## Probable transcriptional regulatory protein YrbC (yrbC) in Bacillus subtilis

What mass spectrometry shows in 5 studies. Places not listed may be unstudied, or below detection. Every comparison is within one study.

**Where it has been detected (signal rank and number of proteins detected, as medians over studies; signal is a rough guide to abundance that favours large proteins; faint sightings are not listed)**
- cultured cells [rank 880 of 1900 (2 studies, 840 to 910)]

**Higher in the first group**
- subtilin-induced IsaA production (2 h) vs non-induced — cytosolic fraction of Bacillus subtilis 168 carrying pRAG3::isaA grown in LB medium — quantified only in IsaA induced (n=3)
- 3% ethanol (60 min) vs untreated — Bacillus subtilis PY79 wild-type cells — 2.3× (n=3)
- 3% ethanol (60 min) vs untreated, in stressosome deletion strain — Bacillus subtilis PY79 cells with clean deletion of rsbRA-rsbS and all other stressosome components — 2.4× (n=3)
- 3% ethanol (60 min) vs untreated, in rsbRA/rsbS stop-codon strain — Bacillus subtilis PY79 cells with stop codons in rsbRA and rsbS and deletion of other stressosome components — 2.8× (n=3)

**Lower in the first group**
- 20 h vs 8 h of biofilm growth — pellicle biofilm of Bacillus subtilis NCIB 3610 — 1.9× (n=3)
- 32 h vs 8 h of biofilm growth — pellicle biofilm of Bacillus subtilis NCIB 3610 — 1.6× (n=3)